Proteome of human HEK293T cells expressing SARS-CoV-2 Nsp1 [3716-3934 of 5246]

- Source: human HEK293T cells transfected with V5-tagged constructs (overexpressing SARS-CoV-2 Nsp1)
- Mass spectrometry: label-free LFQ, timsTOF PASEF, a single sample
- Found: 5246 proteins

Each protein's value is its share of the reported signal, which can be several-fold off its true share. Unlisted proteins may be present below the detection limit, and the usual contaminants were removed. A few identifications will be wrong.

| rank | symbol | accession | abundance (ppm) |
| --- | --- | --- | --- |
| 3716 | ORC5 | O43913 | 35 |
| 3717 | C5orf24 | Q7Z6I8 | 35 |
| 3718 | ZNHIT2 | Q9UHR6 | 35 |
| 3719 | SPTLC2 | O15270 | 35 |
| 3720 | TM9SF4 | Q92544 | 35 |
| 3721 | RLF | Q13129 | 35 |
| 3722 | BORCS7 | Q96B45 | 35 |
| 3723 | WASF1 | Q92558 | 35 |
| 3724 | ORMDL1 | Q9P0S3 | 35 |
| 3725 | ZWILCH | Q9H900 | 35 |
| 3726 | CERS1 | P27544 | 34 |
| 3727 | ABCC4 | O15439 | 34 |
| 3728 | UBE2J1 | Q9Y385 | 34 |
| 3729 | WDR41 | Q9HAD4 | 34 |
| 3730 | TRAF7 | Q6Q0C0 | 34 |
| 3731 | NT5C3B | Q969T7 | 34 |
| 3732 | CDS2 | O95674 | 34 |
| 3733 | GLMN | Q92990 | 34 |
| 3734 | RDH13 | Q8NBN7 | 34 |
| 3735 | ENPP1 | P22413 | 34 |
| 3736 | MAX | P61244 | 34 |
| 3737 | ALG11 | Q2TAA5 | 34 |
| 3738 | SLC35E1 | Q96K37 | 34 |
| 3739 | PLK1 | P53350 | 34 |
| 3740 | RGPD3/RGPD1/RGPD2 | A6NKT7 | 34 |
| 3741 | LACTB | P83111 | 34 |
| 3742 | CCDC85C | A6NKD9 | 34 |
| 3743 | KDM2A | Q9Y2K7 | 34 |
| 3744 | USP34 | Q70CQ2 | 34 |
| 3745 | MNAT1 | P51948 | 34 |
| 3746 | MORF4L2 | Q15014 | 34 |
| 3747 | ANKRD27 | Q96NW4 | 34 |
| 3748 | BRD1 | O95696 | 34 |
| 3749 | CDK7 | P50613 | 34 |
| 3750 | TSC1 | Q92574 | 34 |
| 3751 | ZKSCAN8 | Q15776 | 34 |
| 3752 | PHKA2 | P46019 | 34 |
| 3753 | ZMYM2 | Q9UBW7 | 34 |
| 3754 | RRP15 | Q9Y3B9 | 34 |
| 3755 | CASP3 | P42574 | 34 |
| 3756 | PTPN9 | P43378 | 34 |
| 3757 | CCNB1 | P14635 | 34 |
| 3758 | L1RE1 | Q9UN81 | 34 |
| 3759 | MYH14 | Q7Z406 | 34 |
| 3760 | L2HGDH | Q9H9P8 | 34 |
| 3761 | GPN3 | Q9UHW5 | 34 |
| 3762 | FAM91A1 | Q658Y4 | 34 |
| 3763 | NECTIN2 | Q92692 | 34 |
| 3764 | PATJ | Q8NI35 | 34 |
| 3765 | MBD1 | Q9UIS9 | 34 |
| 3766 | PACS1 | Q6VY07 | 34 |
| 3767 | KAT6A | Q92794 | 34 |
| 3768 | TBC1D23 | Q9NUY8 | 34 |
| 3769 | N4BP1 | O75113 | 34 |
| 3770 | AAGAB | Q6PD74 | 34 |
| 3771 | ERCC6L | Q2NKX8 | 33 |
| 3772 | INPP4A | Q96PE3 | 33 |
| 3773 | DCP2 | Q8IU60 | 33 |
| 3774 | IGBP1 | P78318 | 33 |
| 3775 | ACTR8 | Q9H981 | 33 |
| 3776 | ARFGAP1 | Q8N6T3 | 33 |
| 3777 | BLOC1S5 | Q8TDH9 | 33 |
| 3778 | SLAIN1 | Q8ND83 | 33 |
| 3779 | AP4B1 | Q9Y6B7 | 33 |
| 3780 | LUZP1 | Q86V48 | 33 |
| 3781 | USP28 | Q96RU2 | 33 |
| 3782 | CENPE | Q02224 | 33 |
| 3783 | TXNDC15 | Q96J42 | 33 |
| 3784 | SLU7 | O95391 | 33 |
| 3785 | ENGASE | Q8NFI3 | 33 |
| 3786 | MAP1A | P78559 | 33 |
| 3787 | VAV2 | P52735 | 33 |
| 3788 | SKA3 | Q8IX90 | 33 |
| 3789 | MFN1 | Q8IWA4 | 33 |
| 3790 | IKBKB | O14920 | 33 |
| 3791 | NANP | Q8TBE9 | 33 |
| 3792 | DFFB | O76075 | 33 |
| 3793 | FUOM | A2VDF0 | 33 |
| 3794 | GOLM1 | Q8NBJ4 | 33 |
| 3795 | CHAF1A | Q13111 | 33 |
| 3796 | CHUK | O15111 | 33 |
| 3797 | SNIP1 | Q8TAD8 | 33 |
| 3798 | MTMR3 | Q13615 | 33 |
| 3799 | TIMELESS | Q9UNS1 | 33 |
| 3800 | PTER | Q96BW5 | 33 |
| 3801 | TFAP2A | P05549 | 33 |
| 3802 | NIBAN2 | Q96TA1 | 33 |
| 3803 | TUT1 | Q9H6E5 | 33 |
| 3804 | NRBF2 | Q96F24 | 33 |
| 3805 | GALNS | P34059 | 33 |
| 3806 | GNPDA2 | Q8TDQ7 | 33 |
| 3807 | ATG4B | Q9Y4P1 | 33 |
| 3808 | SPIN1 | Q9Y657 | 33 |
| 3809 | PPP2R5A | Q15172 | 33 |
| 3810 | TAF4 | O00268 | 33 |
| 3811 | EPS15 | P42566 | 33 |
| 3812 | AFG2B | Q9BVQ7 | 33 |
| 3813 | INTS6 | Q9UL03 | 33 |
| 3814 | QPRT | Q15274 | 33 |
| 3815 | SLC25A15 | Q9Y619 | 33 |
| 3816 | HSPA13 | P48723 | 33 |
| 3817 | GTF2B | Q00403 | 33 |
| 3818 | FNDC3A | Q9Y2H6 | 33 |
| 3819 | SLC9A6 | Q92581 | 33 |
| 3820 | HSPA2 | P54652 | 33 |
| 3821 | LIG4 | P49917 | 32 |
| 3822 | UQCC1 | Q9NVA1 | 32 |
| 3823 | ABHD14B | Q96IU4 | 32 |
| 3824 | CAMK1 | Q14012 | 32 |
| 3825 | RBSN | Q9H1K0 | 32 |
| 3826 | PPL | O60437 | 32 |
| 3827 | SMC5 | Q8IY18 | 32 |
| 3828 | FKBP9 | O95302 | 32 |
| 3829 | TIMM8A | O60220 | 32 |
| 3830 | BRPF3 | Q9ULD4 | 32 |
| 3831 | LMF2 | Q9BU23 | 32 |
| 3832 | PCCA | P05165 | 32 |
| 3833 | DNMT3A | Q9Y6K1 | 32 |
| 3834 | TRABD | Q9H4I3 | 32 |
| 3835 | HSPA12A | O43301 | 32 |
| 3836 | ERC1 | Q8IUD2 | 32 |
| 3837 | ETHE1 | O95571 | 32 |
| 3838 | HEATR5A | Q86XA9 | 32 |
| 3839 | SRPK2 | P78362 | 32 |
| 3840 | UBP1 | Q9NZI7 | 32 |
| 3841 | BLM | P54132 | 32 |
| 3842 | PAK1IP1 | Q9NWT1 | 32 |
| 3843 | INO80 | Q9ULG1 | 32 |
| 3844 | EXOSC6 | Q5RKV6 | 32 |
| 3845 | CORO1B | Q9BR76 | 32 |
| 3846 | KRT8 | P05787 | 32 |
| 3847 | GEMIN8 | Q9NWZ8 | 32 |
| 3848 | UNC119B | A6NIH7 | 32 |
| 3849 | PEAK1 | Q9H792 | 32 |
| 3850 | MRPL23 | Q16540 | 32 |
| 3851 | MRPL22 | Q9NWU5 | 32 |
| 3852 | CXXC1 | Q9P0U4 | 32 |
| 3853 | ANK2 | A0A5F9ZHA1 | 32 |
| 3854 | ATP5F1D | P30049 | 32 |
| 3855 | NCOA7 | Q8NI08 | 32 |
| 3856 | WASL | O00401 | 32 |
| 3857 | SLC66A2 | Q8N2U9 | 32 |
| 3858 | TOP3A | Q13472 | 32 |
| 3859 | SHC1 | P29353 | 32 |
| 3860 | SLC27A4 | Q6P1M0 | 32 |
| 3861 | TXNDC17 | Q9BRA2 | 32 |
| 3862 | LRRFIP1 | Q32MZ4 | 32 |
| 3863 | ZNF574 | Q6ZN55 | 32 |
| 3864 | FGFR1OP2 | Q9NVK5 | 32 |
| 3865 | NLE1 | Q9NVX2 | 32 |
| 3866 | N4BP2 | Q86UW6 | 32 |
| 3867 | WIPI2 | Q9Y4P8 | 32 |
| 3868 | GNPNAT1 | Q96EK6 | 32 |
| 3869 | MED8 | Q96G25 | 32 |
| 3870 | PAF1 | Q8N7H5 | 32 |
| 3871 | ELL | P55199 | 32 |
| 3872 | HLTF | Q14527 | 32 |
| 3873 | TMEM33 | P57088 | 32 |
| 3874 | SELENBP1 | Q13228 | 32 |
| 3875 | NEMF | O60524 | 32 |
| 3876 | NEO1 | Q92859 | 31 |
| 3877 | HERC4 | Q5GLZ8 | 31 |
| 3878 | NCK2 | O43639 | 31 |
| 3879 | MMS22L | Q6ZRQ5 | 31 |
| 3880 | GK/GK3 | P32189 | 31 |
| 3881 | OSBPL1A | Q9BXW6 | 31 |
| 3882 | RTN4IP1 | Q8WWV3 | 31 |
| 3883 | ALAD | P13716 | 31 |
| 3884 | TTPAL | Q9BTX7 | 31 |
| 3885 | DDX49 | Q9Y6V7 | 31 |
| 3886 | ASCC1 | Q8N9N2 | 31 |
| 3887 | SMARCA1 | P28370 | 31 |
| 3888 | GMEB2 | Q9UKD1 | 31 |
| 3889 | SCARB1 | Q8WTV0 | 31 |
| 3890 | RBBP9 | O75884 | 31 |
| 3891 | MFGE8 | Q08431 | 31 |
| 3892 | NFATC2IP | Q8NCF5 | 31 |
| 3893 | ZZZ3 | Q8IYH5 | 31 |
| 3894 | MPP2 | Q14168 | 31 |
| 3895 | WDR13 | Q9H1Z4 | 31 |
| 3896 | FYCO1 | Q9BQS8 | 31 |
| 3897 | VRK3 | Q8IV63 | 31 |
| 3898 | GGA3 | Q9NZ52 | 31 |
| 3899 | LNPEP | Q9UIQ6 | 31 |
| 3900 | VAMP3 | Q15836 | 31 |
| 3901 | PRR12 | Q9ULL5 | 31 |
| 3902 | WASF3 | Q9UPY6 | 31 |
| 3903 | ZHX1 | Q9UKY1 | 31 |
| 3904 | CIAO1 | O76071 | 31 |
| 3905 | TAFAZZIN | Q16635 | 31 |
| 3906 | LRRC20 | Q8TCA0 | 31 |
| 3907 | VPS72 | Q15906 | 31 |
| 3908 | PANX1 | Q96RD7 | 31 |
| 3909 | SIRT3 | Q9NTG7 | 31 |
| 3910 | ASMTL | O95671 | 31 |
| 3911 | IFT20 | Q8IY31 | 31 |
| 3912 | MKNK1 | Q9BUB5 | 31 |
| 3913 | TMED8 | Q6PL24 | 31 |
| 3914 | ACTR5 | Q9H9F9 | 31 |
| 3915 | ELF2 | Q15723 | 31 |
| 3916 | PKP2 | Q99959 | 31 |
| 3917 | TACC3 | Q9Y6A5 | 31 |
| 3918 | WASH3P/WASH2P/WASH6P | C4AMC7 | 30 |
| 3919 | EIF4EBP2 | Q13542 | 30 |
| 3920 | GAK | O14976 | 30 |
| 3921 | ZNG1A/ZNG1E/ZNG1C/… | Q9BRT8 | 30 |
| 3922 | SFXN3 | Q9BWM7 | 30 |
| 3923 | NCOR2 | Q9Y618 | 30 |
| 3924 | MT-CO1 | P00395 | 30 |
| 3925 | B4GAT1 | O43505 | 30 |
| 3926 | ODR4 | Q5SWX8 | 30 |
| 3927 | CBR4 | Q8N4T8 | 30 |
| 3928 | VPS37C | A5D8V6 | 30 |
| 3929 | RFX5 | P48382 | 30 |
| 3930 | RARS2 | Q5T160 | 30 |
| 3931 | CENPC | Q03188 | 30 |
| 3932 | RELA | Q04206 | 30 |
| 3933 | KLF12 | Q9Y4X4 | 30 |
| 3934 | PAXX | Q9BUH6 | 30 |